## Uncharacterized but2-like protein C27D7.09c (SPAC27D7.09c) in Schizosaccharomyces pombe

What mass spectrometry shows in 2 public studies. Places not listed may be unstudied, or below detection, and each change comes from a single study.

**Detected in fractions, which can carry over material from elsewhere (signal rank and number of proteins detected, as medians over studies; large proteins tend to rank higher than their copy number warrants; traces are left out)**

- cultured cells, culture medium  no. 160 of 2800 (1 study)

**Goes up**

- phosphate-free medium for 4 h vs before starvation, in Schizosaccharomyces pombe whole-cell lysates: 3.5-fold
- phosphate-free medium for 8 h vs before starvation, in Schizosaccharomyces pombe whole-cell lysates: 3.3-fold
- phosphate-free medium for 12 h vs before starvation, in Schizosaccharomyces pombe whole-cell lysates: 3.2-fold
- phosphate-free medium for 24 h vs before starvation, in Schizosaccharomyces pombe whole-cell lysates: 3.5-fold
- phosphate starvation for 12 h vs phosphate-replete medium, in culture medium of Schizosaccharomyces pombe cells grown in defined synthetic medium for 12 h: 6.1-fold (n=3)